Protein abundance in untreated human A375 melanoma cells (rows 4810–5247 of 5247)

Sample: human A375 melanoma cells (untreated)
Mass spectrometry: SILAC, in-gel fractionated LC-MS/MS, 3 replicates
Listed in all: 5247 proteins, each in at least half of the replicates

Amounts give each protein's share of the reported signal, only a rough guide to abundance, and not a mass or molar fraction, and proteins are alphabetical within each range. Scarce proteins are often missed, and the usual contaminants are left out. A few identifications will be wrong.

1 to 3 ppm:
AATF (Protein AATF) [Q9NY61]
ABCC2 (ATP-binding cassette sub-family C member 2) [Q92887]
ACAD10 (Acyl-CoA dehydrogenase family member 10) [Q6JQN1]
ACOX3 (Peroxisomal acyl-coenzyme A oxidase 3) [O15254]
ACTN2 (Alpha-actinin-2) [P35609]
AFAP1L1 (Actin filament-associated protein 1-like 1) [Q8TED9]
AKAP10 (A-kinase anchor protein 10, mitochondrial) [O43572]
AKAP17A (A-kinase anchor protein 17A) [Q02040]
AKTIP (AKT-interacting protein) [Q9H8T0]
ALG11 (GDP-Man:Man(3)GlcNAc(2)-PP-Dol alpha-1,2-mannosyltransferase) [Q2TAA5]
ALKBH7 (Alpha-ketoglutarate-dependent dioxygenase alkB homolog 7, mitochondrial) [Q9BT30]
AP4E1 (AP-4 complex subunit epsilon-1) [Q9UPM8]
APTX (Aprataxin) [Q7Z2E3]
ASAP2 (Arf-GAP with SH3 domain, ANK repeat and PH domain-containing protein 2) [O43150]
ATG16L1 (Autophagy-related protein 16-1) [Q676U5]
ATG4B (Cysteine protease ATG4B) [Q9Y4P1]
ATP5IF1 (ATPase inhibitor, mitochondrial) [Q9UII2]
ATP7A (Copper-transporting ATPase 1) [Q04656]
ATXN7L3B (Ataxin-7-like protein 3B) [Q96GX2]
BAP1 (Ubiquitin carboxyl-terminal hydrolase BAP1) [Q92560]
BCL2L1 (Bcl-2-like protein 1) [Q07817]
BOD1 (Biorientation of chromosomes in cell division protein 1) [Q96IK1]
BPHL (Serine hydrolase BPHL) [Q86WA6]
BRD8 (Bromodomain-containing protein 8) [Q9H0E9]
BTRC/FBXW11 (F-box/WD repeat-containing protein 1A) [Q9Y297]
BUD13 (BUD13 homolog) [Q9BRD0]
CADM1 (Cell adhesion molecule 1) [Q9BY67]
CAMK2G (Calcium/calmodulin-dependent protein kinase type II subunit gamma) [Q13555]
CARMIL1 (F-actin-uncapping protein LRRC16A) [Q5VZK9]
CCDC186 (Coiled-coil domain-containing protein 186) [Q7Z3E2]
CCDC90B (Coiled-coil domain-containing protein 90B, mitochondrial) [Q9GZT6]
CD82 (CD82 antigen) [P27701]
CDC42EP4 (Cdc42 effector protein 4) [Q9H3Q1]
CDH13 (Cadherin-13) [P55290]
CDK12 (Cyclin-dependent kinase 12) [Q9NYV4]
CDK17 (Cyclin-dependent kinase 17) [Q00537]
CEMIP (Cell migration-inducing and hyaluronan-binding protein) [Q8WUJ3]
CENPF (Centromere protein F) [P49454]
CHCHD5 (Coiled-coil-helix-coiled-coil-helix domain-containing protein 5) [Q9BSY4]
CLK1 (Dual specificity protein kinase CLK1) [P49759]
CNOT6/CNOT6L (CCR4-NOT transcription complex subunit 6) [Q9ULM6]
CNOT8 (CCR4-NOT transcription complex subunit 8) [Q9UFF9]
COMMD6 (COMM domain-containing protein 6) [Q7Z4G1]
COX18 (Cytochrome c oxidase assembly protein COX18, mitochondrial) [Q8N8Q8]
CRADD (Death domain-containing protein CRADD) [P78560]
CREBBP (CREB-binding protein) [Q92793]
CTDNEP1 (CTD nuclear envelope phosphatase 1) [O95476]
CYFIP2 (Cytoplasmic FMR1-interacting protein 2) [Q96F07]
CYTH3 (Cytohesin-3) [O43739]
DCAF16 (DDB1- and CUL4-associated factor 16) [Q9NXF7]
DDA1 (DET1- and DDB1-associated protein 1) [Q9BW61]
DGAT1 (Diacylglycerol O-acyltransferase 1) [O75907]
DGLUCY (D-glutamate cyclase, mitochondrial) [Q7Z3D6]
DHX34 (Probable ATP-dependent RNA helicase DHX34) [Q14147]
DHX40 (Probable ATP-dependent RNA helicase DHX40) [Q8IX18]
DICER1 (Endoribonuclease Dicer) [Q9UPY3]
DPH2 (2-(3-amino-3-carboxypropyl)histidine synthase subunit 2) [Q9BQC3]
DPY19L1 (Protein C-mannosyl-transferase DPY19L1) [Q2PZI1]
DPY30 (Protein dpy-30 homolog) [Q9C005]
DSN1 (Kinetochore-associated protein DSN1 homolog) [Q9H410]
DUS2 (tRNA-dihydrouridine(20) synthase [NAD(P)+]-like) [Q9NX74]
DUSP4 (Dual specificity protein phosphatase 4) [Q13115]
DXO (Decapping and exoribonuclease protein) [O77932]
EDRF1 (Erythroid differentiation-related factor 1) [Q3B7T1]
EHHADH (Peroxisomal bifunctional enzyme) [Q08426]
EHMT1 (Histone-lysine N-methyltransferase EHMT1) [Q9H9B1]
ENGASE (Cytosolic endo-beta-N-acetylglucosaminidase) [Q8NFI3]
EPHB2 (Ephrin type-B receptor 2) [P29323]
EPHB4 (Ephrin type-B receptor 4) [P54760]
ERBB3 (Receptor tyrosine-protein kinase erbB-3) [P21860]
ERCC6L (DNA excision repair protein ERCC-6-like) [Q2NKX8]
ERF (ETS domain-containing transcription factor ERF) [P50548]
ERO1B (ERO1-like protein beta) [Q86YB8]
EXOC6B (Exocyst complex component 6B) [Q9Y2D4]
FAM168A (Protein FAM168A) [Q92567]
FAM169A (Soluble lamin-associated protein of 75 kDa) [Q9Y6X4]
FAM177A1 (Protein FAM177A1) [Q8N128]
FAM234B (Protein FAM234B) [A2RU67]
FAM8A1 (Protein FAM8A1) [Q9UBU6]
FGF1 (Fibroblast growth factor 1) [P05230]
FHIP1B (FHF complex subunit HOOK-interacting protein 1B) [Q8N612]
FOXRED1 (FAD-dependent oxidoreductase domain-containing protein 1) [Q96CU9]
FPGT (Fucose-1-phosphate guanylyltransferase) [O14772]
FSTL1 (Follistatin-related protein 1) [Q12841]
GALNT14 (Polypeptide N-acetylgalactosaminyltransferase 14) [Q96FL9]
GEM (GTP-binding protein GEM) [P55040]
GET1 (Guided entry of tail-anchored proteins factor 1) [O00258]
GIT2 (ARF GTPase-activating protein GIT2) [Q14161]
GNG7 (Guanine nucleotide-binding protein G(I)/G(S)/G(O) subunit gamma-7) [O60262]
GOLGA1 (Golgin subfamily A member 1) [Q92805]
GPALPP1 (GPALPP motifs-containing protein 1) [Q8IXQ4]
GPN3 (GPN-loop GTPase 3) [Q9UHW5]
HAUS5 (HAUS augmin-like complex subunit 5) [O94927]
HDAC3 (Histone deacetylase 3) [O15379]
HDAC6 (Protein deacetylase HDAC6) [Q9UBN7]
HDGFL3 (Hepatoma-derived growth factor-related protein 3) [Q9Y3E1]
HEMK2 (Methyltransferase HEMK2) [Q9Y5N5]
HIRIP3 (HIRA-interacting protein 3) [Q9BW71]
HLA-DPA1 (HLA class II histocompatibility antigen, DP alpha 1 chain) [P20036]
HMCES (Abasic site processing protein HMCES) [Q96FZ2]
HSBP1 (Heat shock factor-binding protein 1) [O75506]
HSPB8 (Heat shock protein beta-8) [Q9UJY1]
ICMT (Protein-S-isoprenylcysteine O-methyltransferase) [O60725]
IFT81 (Intraflagellar transport protein 81 homolog) [Q8WYA0]
INIP (SOSS complex subunit C) [Q9NRY2]
INPP4A (Inositol polyphosphate-4-phosphatase type I A) [Q96PE3]
INTS2 (Integrator complex subunit 2) [Q9H0H0]
ITPRIP (Inositol 1,4,5-trisphosphate receptor-interacting protein) [Q8IWB1]
JOSD2 (Josephin-2) [Q8TAC2]
KANK2 (KN motif and ankyrin repeat domain-containing protein 2) [Q63ZY3]
KATNA1 (Katanin p60 ATPase-containing subunit A1) [O75449]
KCNMA1 (Calcium-activated potassium channel subunit alpha-1) [J3KQ16]
KCT2 (Keratinocyte-associated transmembrane protein 2) [Q8NC54]
KCTD3 (BTB/POZ domain-containing protein KCTD3) [Q9Y597]
KIF13A (Kinesin-like protein KIF13A) [Q9H1H9]
LIMK1 (LIM domain kinase 1) [P53667]
LONP2 (Lon protease homolog 2, peroxisomal) [Q86WA8]
LPCAT4 (Lysophospholipid acyltransferase LPCAT4) [Q643R3]
LRRC20 (Leucine-rich repeat-containing protein 20) [Q8TCA0]
LRWD1 (Leucine-rich repeat and WD repeat-containing protein 1) [Q9UFC0]
MAFF (Transcription factor MafF) [Q9ULX9]
MAP3K20 (Mitogen-activated protein kinase kinase kinase 20) [Q9NYL2]
MARS2 (Methionine--tRNA ligase, mitochondrial) [Q96GW9]
MAU2 (MAU2 chromatid cohesion factor homolog) [Q9Y6X3]
MBD2 (Methyl-CpG-binding domain protein 2) [Q9UBB5]
MED15 (Mediator of RNA polymerase II transcription subunit 15) [Q96RN5]
METTL9 (Protein-L-histidine N-pros-methyltransferase) [Q9H1A3]
MFN1 (Mitofusin-1) [Q8IWA4]
MGST1 (Microsomal glutathione S-transferase 1) [P10620]
Mgu (Uroporphyrinogen-III synthase) [P10746]
MINDY1 (Ubiquitin carboxyl-terminal hydrolase MINDY-1) [Q8N5J2]
MMS22L (Protein MMS22-like) [Q6ZRQ5]
MOCS3 (Adenylyltransferase and sulfurtransferase MOCS3) [O95396]
MORC3 (MORC family CW-type zinc finger protein 3) [Q14149]
MPDZ (Multiple PDZ domain protein) [O75970]
MPHOSPH8 (M-phase phosphoprotein 8) [Q99549]
MRAS (Ras-related protein M-Ras) [O14807]
MRFAP1 (MORF4 family-associated protein 1) [Q9Y605]
NAGPA (N-acetylglucosamine-1-phosphodiester alpha-N-acetylglucosaminidase) [Q9UK23]
NEDD1 (Protein NEDD1) [Q8NHV4]
NFATC2 (Nuclear factor of activated T-cells, cytoplasmic 2) [Q13469]
NRM (Nurim) [Q8IXM6]
NSMAF (Protein FAN) [Q92636]
NUBPL (Iron-sulfur cluster transfer protein NUBPL) [Q8TB37]
NUP42 (Nucleoporin NUP42) [O15504]
OAF (Out at first protein homolog) [Q86UD1]
OSBPL11 (Oxysterol-binding protein-related protein 11) [Q9BXB4]
PANK3 (Pantothenate kinase 3) [Q9H999]
PARG (Poly(ADP-ribose) glycohydrolase) [Q86W56]
PARP14 (Protein mono-ADP-ribosyltransferase PARP14) [Q460N5]
PARP16 (Protein mono-ADP-ribosyltransferase PARP16) [Q8N5Y8]
PCDHGC3 (Protocadherin gamma-C3) [Q9UN70]
PCF11 (Pre-mRNA cleavage complex 2 protein Pcf11) [O94913]
PDCD2 (Programmed cell death protein 2) [Q16342]
PDE2A (cGMP-dependent 3',5'-cyclic phosphodiesterase) [O00408]
PDK1 ([Pyruvate dehydrogenase (acetyl-transferring)] kinase isozyme 1, mitochondrial) [Q15118]
PDZD8 (PDZ domain-containing protein 8) [Q8NEN9]
PHKA1 (Phosphorylase b kinase regulatory subunit alpha, skeletal muscle isoform) [P46020]
PIGG (GPI ethanolamine phosphate transferase 2, catalytic subunit) [Q5H8A4]
PITPNM1 (Membrane-associated phosphatidylinositol transfer protein 1) [O00562]
PLEKHF1 (Pleckstrin homology domain-containing family F member 1) [Q96S99]
PMF1 (Polyamine-modulated factor 1) [Q6P1K2]
POLR1F (DNA-directed RNA polymerase I subunit RPA43) [Q3B726]
POLR2M (DNA-directed RNA polymerase II subunit GRINL1A, isoforms 4/5) [Q6EEV4]
POLR3K (DNA-directed RNA polymerase III subunit RPC10) [Q9Y2Y1]
POMGNT1 (Protein O-linked-mannose beta-1,2-N-acetylglucosaminyltransferase 1) [Q8WZA1]
PPP1R21 (Protein phosphatase 1 regulatory subunit 21) [Q6ZMI0]
PPP3CC (Serine/threonine-protein phosphatase 2B catalytic subunit gamma isoform) [P48454]
PPP6R2 (Serine/threonine-protein phosphatase 6 regulatory subunit 2) [O75170]
PRMT9 (Protein arginine N-methyltransferase 9) [Q6P2P2]
PRPF18 (Pre-mRNA-splicing factor 18) [Q99633]
PRSS23 (Serine protease 23) [O95084]
PTAR1 (Protein prenyltransferase alpha subunit repeat-containing protein 1) [Q7Z6K3]
PTRH1 (Peptidyl-tRNA hydrolase) [Q86Y79]
PXMP2 (Peroxisomal membrane protein 2) [Q9NR77]
RAB2B (Ras-related protein Rab-2B) [Q8WUD1]
RAB4B (Ras-related protein Rab-4B) [P61018]
RALGAPA1 (Ral GTPase-activating protein subunit alpha-1) [Q6GYQ0]
RANBP6 (Ran-binding protein 6) [O60518]
RBM15B (Putative RNA-binding protein 15B) [Q8NDT2]
REEP4 (Receptor expression-enhancing protein 4) [Q9H6H4]
RND3 (Rho-related GTP-binding protein RhoE) [P61587]
RNF11 (RING finger protein 11) [Q9Y3C5]
RNF126 (E3 ubiquitin-protein ligase RNF126) [Q9BV68]
RNF170 (E3 ubiquitin-protein ligase RNF170) [Q96K19]
RNF213 (E3 ubiquitin-protein ligase RNF213) [Q63HN8]
RNF31 (E3 ubiquitin-protein ligase RNF31) [Q96EP0]
RPS6KB1 (Ribosomal protein S6 kinase beta-1) [P23443]
RRP8 (Ribosomal RNA-processing protein 8) [O43159]
SAP130 (Histone deacetylase complex subunit SAP130) [Q9H0E3]
SBF2 (Myotubularin-related protein 13) [Q86WG5]
SESN2 (Sestrin-2) [P58004]
SEZ6L2 (Seizure 6-like protein 2) [Q6UXD5]
SH2B3 (SH2B adapter protein 3) [Q9UQQ2]
SH3BP5L (SH3 domain-binding protein 5-like) [Q7L8J4]
SHROOM2/SHROOM4 (Protein Shroom2) [Q13796]
SKA2 (Spindle and kinetochore-associated protein 2) [Q8WVK7]
SLC25A40 (Mitochondrial glutathione transporter SLC25A40) [Q8TBP6]
SLC26A6 (Solute carrier family 26 member 6) [Q9BXS9]
SLC29A1 (Equilibrative nucleoside transporter 1) [Q99808]
SLC35F2 (Solute carrier family 35 member F2) [Q8IXU6]
SMIM7 (Small integral membrane protein 7) [Q9BQ49]
SNX24 (Sorting nexin-24) [Q9Y343]
SORBS2 (Sorbin and SH3 domain-containing protein 2) [O94875]
SP1 (Transcription factor Sp1) [P08047]
SPATA20 (Spermatogenesis-associated protein 20) [Q8TB22]
SPIN1/SPIN3 (Spindlin-1) [Q9Y657]
SPTBN2 (Spectrin beta chain, non-erythrocytic 2) [O15020]
STEEP1 (STING ER exit protein) [Q9H5V9]
STX3 (Syntaxin-3) [Q13277]
SUGP1 (SURP and G-patch domain-containing protein 1) [Q8IWZ8]
SUN1 (SUN domain-containing protein 1) [O94901]
SVIP (Small VCP/p97-interacting protein) [Q8NHG7]
SYNJ1 (Synaptojanin-1) [O43426]
TAF6 (Transcription initiation factor TFIID subunit 6) [P49848]
TAF8 (Transcription initiation factor TFIID subunit 8) [Q7Z7C8]
TARBP2 (RISC-loading complex subunit TARBP2) [Q15633]
TARS3 (Threonine--tRNA ligase 2, cytoplasmic) [A2RTX5]
TCF25 (Ribosome quality control complex subunit TCF25) [Q9BQ70]
TEFM (Transcription elongation factor, mitochondrial) [Q96QE5]
TEP1 (Telomerase protein component 1) [Q99973]
TGFBRAP1 (Transforming growth factor-beta receptor-associated protein 1) [Q8WUH2]
TIMELESS (Protein timeless homolog) [Q9UNS1]
TK1 (Thymidine kinase, cytosolic) [P04183]
TLE5 (TLE family member 5) [Q08117]
TLK2 (Serine/threonine-protein kinase tousled-like 2) [Q86UE8]
TMEM106B (Transmembrane protein 106B) [Q9NUM4]
TMEM131 (Transmembrane protein 131) [Q92545]
TMEM38B (Trimeric intracellular cation channel type B) [Q9NVV0]
TMEM41A (Transmembrane protein 41A) [Q96HV5]
TMEM47 (Transmembrane protein 47) [Q9BQJ4]
TMEM65 (Transmembrane protein 65) [Q6PI78]
TMPPE (Transmembrane protein with metallophosphoesterase domain) [Q6ZT21]
TNRC6B (Trinucleotide repeat-containing gene 6B protein) [Q9UPQ9]
TOMM40L (Mitochondrial import receptor subunit TOM40B) [Q969M1]
TONSL (Tonsoku-like protein) [Q96HA7]
TRIM24 (Transcription intermediary factor 1-alpha) [O15164]
TUBGCP5 (Gamma-tubulin complex component 5) [Q96RT8]
TUBGCP6 (Gamma-tubulin complex component 6) [Q96RT7]
TYW1B (S-adenosyl-L-methionine-dependent tRNA 4-demethylwyosine synthase TYW1B) [Q6NUM6]
ULBP3/ULBP1 (UL16-binding protein 3) [Q9BZM4]
URB2 (Unhealthy ribosome biogenesis protein 2 homolog) [Q14146]
URGCP (Up-regulator of cell proliferation) [Q8TCY9]
USF2 (Upstream stimulatory factor 2) [Q15853]
UTP14A (U3 small nucleolar RNA-associated protein 14 homolog A) [Q9BVJ6]
VTI1B (Vesicle transport through interaction with t-SNAREs homolog 1B) [Q9UEU0]
WDHD1 (WD repeat and HMG-box DNA-binding protein 1) [O75717]
WDR43 (WD repeat-containing protein 43) [Q15061]
WDR73 (Integrator complex assembly factor WDR73) [Q6P4I2]
WDR74 (WD repeat-containing protein 74) [Q6RFH5]
WDR91 (WD repeat-containing protein 91) [A4D1P6]
WIZ (Protein Wiz) [O95785]
WRN (Bifunctional 3'-5' exonuclease/ATP-dependent helicase WRN) [Q14191]
XPC (DNA repair protein complementing XP-C cells) [Q01831]
YEATS4 (YEATS domain-containing protein 4) [O95619]
ZMYM4 (Zinc finger MYM-type protein 4) [Q5VZL5]
ZNF687 (Zinc finger protein 687) [Q8N1G0]

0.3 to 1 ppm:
ACTR5 (Actin-related protein 5) [Q9H9F9]
ACTR8 (Actin-related protein 8) [Q9H981]
ACVR1 (Activin receptor type-1) [Q04771]
ACYP2 (Acylphosphatase-2) [P14621]
ADAM15 (Disintegrin and metalloproteinase domain-containing protein 15) [Q13444]
ADGRG6 (Adhesion G-protein coupled receptor G6) [Q86SQ4]
AGRN (Agrin) [O00468]
AKAP11 (A-kinase anchor protein 11) [Q9UKA4]
ALKBH2 (DNA oxidative demethylase ALKBH2) [Q6NS38]
ANKRD13A (Ankyrin repeat domain-containing protein 13A) [Q8IZ07]
ANKRD49 (Ankyrin repeat domain-containing protein 49) [Q8WVL7]
ANKRD50 (Ankyrin repeat domain-containing protein 50) [Q9ULJ7]
ARHGAP45 (Rho GTPase-activating protein 45) [Q92619]
ARID2 (AT-rich interactive domain-containing protein 2) [Q68CP9]
ASRGL1 (Isoaspartyl peptidase/L-asparaginase) [Q7L266]
ATRN (Attractin) [O75882]
AURKAIP1 (Small ribosomal subunit protein mS38) [Q9NWT8]
BAZ1A (Bromodomain adjacent to zinc finger domain protein 1A) [Q9NRL2]
BCAS3 (BCAS3 microtubule associated cell migration factor) [Q9H6U6]
BCL2L2 (Bcl-2-like protein 2) [Q92843]
BCR (Breakpoint cluster region protein) [P11274]
BICD1 (Protein bicaudal D homolog 1) [Q96G01]
BLOC1S2 (Biogenesis of lysosome-related organelles complex 1 subunit 2) [Q6QNY1]
BLTP3A (Bridge-like lipid transfer protein family member 3A) [Q6BDS2]
CACHD1 (VWFA and cache domain-containing protein 1) [Q5VU97]
CAP2 (Adenylyl cyclase-associated protein 2) [P40123]
CCDC127 (Coiled-coil domain-containing protein 127) [Q96BQ5]
CCDC97 (Coiled-coil domain-containing protein 97) [Q96F63]
CCNL1 (Cyclin-L1) [Q9UK58]
CD320 (CD320 antigen) [Q9NPF0]
CDAN1 (Codanin-1) [Q8IWY9]
CDKN2AIP (CDKN2A-interacting protein) [Q9NXV6]
CELSR1 (Cadherin EGF LAG seven-pass G-type receptor 1) [Q9NYQ6]
CFAP410 (Cilia- and flagella-associated protein 410) [O43822]
CHAF1A (Chromatin assembly factor 1 subunit A) [Q13111]
CHD2 (Chromodomain-helicase-DNA-binding protein 2) [O14647]
CHD3 (Chromodomain-helicase-DNA-binding protein 3) [Q12873]
CHD8 (Chromodomain-helicase-DNA-binding protein 8) [Q9HCK8]
CIT (Citron Rho-interacting kinase) [O14578]
CSNK1G3/CSNK1G1 (Casein kinase I isoform gamma-3) [Q9Y6M4]
CTNNBIP1 (Beta-catenin-interacting protein 1) [Q9NSA3]
CUL9 (Cullin-9) [Q8IWT3]
DAGLB (Diacylglycerol lipase-beta) [Q8NCG7]
DDX51 (ATP-dependent RNA helicase DDX51) [Q8N8A6]
DHRS13 (Dehydrogenase/reductase SDR family member 13) [Q6UX07]
DIP2A (Disco-interacting protein 2 homolog A) [Q14689]
DNAJC15 (DnaJ homolog subfamily C member 15) [Q9Y5T4]
DOCK6 (Dedicator of cytokinesis protein 6) [Q96HP0]
DSP (Desmoplakin) [P15924]
EEF2K (Eukaryotic elongation factor 2 kinase) [O00418]
EPG5 (Ectopic P granules protein 5 homolog) [Q9HCE0]
EPN2 (Epsin-2) [O95208]
EXT2 (Exostosin-2) [Q93063]
FCHO2 (F-BAR domain only protein 2) [Q0JRZ9]
FCSK (L-fucose kinase) [Q8N0W3]
FKBP7 (Peptidyl-prolyl cis-trans isomerase FKBP7) [Q9Y680]
FLRT3 (Leucine-rich repeat transmembrane protein FLRT3) [Q9NZU0]
GLE1 (mRNA export factor GLE1) [Q53GS7]
GRAMD1B (Protein Aster-B) [Q3KR37]
GSTT1 (Glutathione S-transferase theta-1) [P30711]
GUF1 (Translation factor GUF1, mitochondrial) [Q8N442]
HYI (Putative hydroxypyruvate isomerase) [Q5T013]
ICAM5 (Intercellular adhesion molecule 5) [Q9UMF0]
IFT122 (Intraflagellar transport protein 122 homolog) [Q9HBG6]
IGSF3 (Immunoglobulin superfamily member 3) [O75054]
INO80C (INO80 complex subunit C) [Q6PI98]
JMJD4 (2-oxoglutarate and iron-dependent oxygenase JMJD4) [Q9H9V9]
KCTD12 (BTB/POZ domain-containing protein KCTD12) [Q96CX2]
KCTD5 (BTB/POZ domain-containing protein KCTD5) [Q9NXV2]
KIF20A (Kinesin-like protein KIF20A) [O95235]
KIFC1 (Kinesin-like protein KIFC1) [Q9BW19]
KIN (DNA/RNA-binding protein KIN17) [O60870]
LGALS8 (Galectin-8) [O00214]
LMO7 (LIM domain only protein 7) [Q8WWI1]
LRCH4 (Leucine-rich repeat and calponin homology domain-containing protein 4) [O75427]
LRRC1 (Leucine-rich repeat-containing protein 1) [Q9BTT6]
LRRC8D (Volume-regulated anion channel subunit LRRC8D) [Q7L1W4]
LSM10 (U7 snRNA-associated Sm-like protein LSm10) [Q969L4]
LYN/HCK (Tyrosine-protein kinase Lyn) [P07948]
LYRM2 (LYR motif-containing protein 2) [Q9NU23]
MAGEA10 (Melanoma-associated antigen 10) [P43363]
MAP4K2 (Mitogen-activated protein kinase kinase kinase kinase 2) [Q12851]
MCEE (Methylmalonyl-CoA epimerase, mitochondrial) [Q96PE7]
MCRIP2 (MAPK regulated corepressor interacting protein 2) [Q9BUT9]
MID1IP1 (Mid1-interacting protein 1) [Q9NPA3]
MMACHC (Cyanocobalamin reductase / alkylcobalamin dealkylase) [Q9Y4U1]
MMP15 (Matrix metalloproteinase-15) [P51511]
MORF4L2 (Mortality factor 4-like protein 2) [Q15014]
MTX3 (Metaxin-3) [Q5HYI7]
NFATC2IP (NFATC2-interacting protein) [Q8NCF5]
NME6 (Nucleoside diphosphate kinase 6) [O75414]
NR4A1 (Nuclear receptor subfamily 4immunitygroup A member 1) [P22736]
NRDE2 (Nuclear exosome regulator NRDE2) [Q9H7Z3]
NSMCE3 (Non-structural maintenance of chromosomes element 3 homolog) [Q96MG7]
NVL (Nuclear valosin-containing protein-like) [O15381]
NXN (Nucleoredoxin) [Q6DKJ4]
OXR1 (Oxidation resistance protein 1) [Q8N573]
PALD1 (Paladin) [Q9ULE6]
PALS1 (Protein PALS1) [Q8N3R9]
PHRF1 (PHD and RING finger domain-containing protein 1) [Q9P1Y6]
PIK3CB (Phosphatidylinositol 4,5-bisphosphate 3-kinase catalytic subunit beta isoform) [P42338]
PIP5K1A (Phosphatidylinositol 4-phosphate 5-kinase type-1 alpha) [Q99755]
PIPSL (Putative PIP5K1A and PSMD4-like protein) [A2A3N6]
PLPP2 (Phospholipid phosphatase 2) [O43688]
PMS1 (PMS1 protein homolog 1) [P54277]
POLD4 (DNA polymerase delta subunit 4) [Q9HCU8]
POLE4 (DNA polymerase epsilon subunit 4) [Q9NR33]
POM121C/POM121 (Nuclear envelope pore membrane protein POM 121C) [A8CG34]
PPIL2 (RING-type E3 ubiquitin-protein ligase PPIL2) [Q13356]
PPIP5K1 (Inositol hexakisphosphate and diphosphoinositol-pentakisphosphate kinase 1) [Q6PFW1]
PPP1R12C (Protein phosphatase 1 regulatory subunit 12C) [Q9BZL4]
PPP1R37 (Protein phosphatase 1 regulatory subunit 37) [O75864]
PRAME/PRAMEF14/PRAMEF7 (Melanoma antigen preferentially expressed in tumors) [P78395]
PRELID3B (PRELI domain containing protein 3B) [Q9Y3B1]
PTBP2 (Polypyrimidine tract-binding protein 2) [Q9UKA9]
PTDSS2 (Phosphatidylserine synthase 2) [Q9BVG9]
PTER (N-acetyltaurine hydrolase) [Q96BW5]
PTPRA (Receptor-type tyrosine-protein phosphatase alpha) [P18433]
PYGO2 (Pygopus homolog 2) [Q9BRQ0]
PYROXD2 (Pyridine nucleotide-disulfide oxidoreductase domain-containing protein 2) [Q8N2H3]
RAB11FIP1 (Rab11 family-interacting protein 1) [Q6WKZ4]
RAD51C (DNA repair protein RAD51 homolog 3) [O43502]
RCAN1 (Calcipressin-1) [P53805]
RIPOR1 (Rho family-interacting cell polarization regulator 1) [Q6ZS17]
RNF10 (E3 ubiquitin-protein ligase RNF10) [Q8N5U6]
RNF13 (E3 ubiquitin-protein ligase RNF13) [O43567]
ROMO1 (Reactive oxygen species modulator 1) [P60602]
RRP7A (Ribosomal RNA-processing protein 7 homolog A) [Q9Y3A4]
SCAP (Sterol regulatory element-binding protein cleavage-activating protein) [Q12770]
SDC4 (Syndecan-4) [P31431]
SDHAF2 (Succinate dehydrogenase assembly factor 2, mitochondrial) [Q9NX18]
SEMA4C (Semaphorin-4C) [Q9C0C4]
SIKE1 (Suppressor of IKBKE 1) [Q9BRV8]
SIPA1 (Signal-induced proliferation-associated protein 1) [Q96FS4]
SIRPA/SIRPB1 (Tyrosine-protein phosphatase non-receptor type substrate 1) [P78324]
SLC30A6 (Zinc transporter 6) [Q6NXT4]
SMG6 (Telomerase-binding protein EST1A) [Q86US8]
SNAPC4 (snRNA-activating protein complex subunit 4) [Q5SXM2]
SNX14 (Sorting nexin-14) [Q9Y5W7]
SPECC1 (Cytospin-B) [Q5M775]
STAG1 (Cohesin subunit SA-1) [Q8WVM7]
STRBP (Spermatid perinuclear RNA-binding protein) [Q96SI9]
STXBP5 (Syntaxin-binding protein 5) [Q5T5C0]
SV2A (Synaptic vesicle glycoprotein 2A) [Q7L0J3]
TAF4 (Transcription initiation factor TFIID subunit 4) [O00268]
TAF6L (TAF6-like RNA polymerase II p300/CBP-associated factor-associated factor 65 kDa subunit 6L) [Q9Y6J9]
TANGO6 (Transport and Golgi organization protein 6 homolog) [Q9C0B7]
TAPT1 (Transmembrane anterior posterior transformation protein 1 homolog) [Q6NXT6]
TESC (Calcineurin B homologous protein 3) [Q96BS2]
TGS1 (Trimethylguanosine synthase) [Q96RS0]
TLCD1 (TLC domain-containing protein 1) [Q96CP7]
TLK1 (Serine/threonine-protein kinase tousled-like 1) [Q9UKI8]
TMEM167B (Protein kish-B) [Q9NRX6]
TOM1L1 (TOM1-like protein 1) [O75674]
TOP2A (DNA topoisomerase 2-alpha) [P11388]
TP53I11 (Tumor protein p53-inducible protein 11) [O14683]
TRIM11 (E3 ubiquitin-protein ligase TRIM11) [Q96F44]
TSC22D4 (TSC22 domain family protein 4) [Q9Y3Q8]
TTF2 (Transcription termination factor 2) [Q9UNY4]
TVP23C/TVP23B (Golgi apparatus membrane protein TVP23 homolog C) [Q96ET8]
TXNRD2 (Thioredoxin reductase 2, mitochondrial) [Q9NNW7]
UBL5 (Ubiquitin-like protein 5) [Q9BZL1]
UHRF2 (E3 ubiquitin-protein ligase UHRF2) [Q96PU4]
URB1 (Nucleolar pre-ribosomal-associated protein 1) [O60287]
USP16 (Ubiquitin carboxyl-terminal hydrolase 16) [Q9Y5T5]
USP32 (Ubiquitin carboxyl-terminal hydrolase 32) [Q8NFA0]
VPS13A (Intermembrane lipid transfer protein VPS13A) [Q96RL7]
VPS8 (Vacuolar protein sorting-associated protein 8 homolog) [Q8N3P4]
XYLT1 (Xylosyltransferase 1) [Q86Y38]
YJU2 (Splicing factor YJU2) [Q9BW85]
ZFYVE1 (Zinc finger FYVE domain-containing protein 1) [Q9HBF4]
ZNF318 (Zinc finger protein 318) [Q5VUA4]
ZNF516 (Zinc finger protein 516) [Q92618]

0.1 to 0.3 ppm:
CDR2L (Cerebellar degeneration-related protein 2-like) [Q86X02]
DLG3 (Disks large homolog 3) [Q92796]
MANBA (Beta-mannosidase) [O00462]
NBEA (Neurobeachin) [Q8NFP9]
PHKA2 (Phosphorylase b kinase regulatory subunit alpha, liver isoform) [P46019]
PTOV1 (Prostate tumor-overexpressed gene 1 protein) [Q86YD1]
TAF5 (Transcription initiation factor TFIID subunit 5) [Q15542]
ZNF330 (Zinc finger protein 330) [Q9Y3S2]